## Bos taurus LSM1 (U6 snRNA-associated Sm-like protein LSm1)

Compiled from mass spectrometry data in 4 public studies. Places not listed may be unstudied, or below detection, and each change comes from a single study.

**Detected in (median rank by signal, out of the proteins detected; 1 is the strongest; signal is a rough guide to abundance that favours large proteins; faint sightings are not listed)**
  embryo [no. 780 of 1700 (1 study)]
  submandibular gland [no. 1100 of 3100 (1 study)]
  8-12 cell embryo [no. 1100 of 1600 (1 study)]
  4-6 cell embryo [no. 1100 of 1600 (1 study)]
  blastocyst [no. 1400 of 2000 (1 study)]

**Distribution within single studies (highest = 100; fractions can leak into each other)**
  endometrium decellularized extracellular matrix 100, oviduct decellularized extracellular matrix 80, ovarian medulla decellularized extracellular matrix 46, ovarian cortex decellularized extracellular matrix 44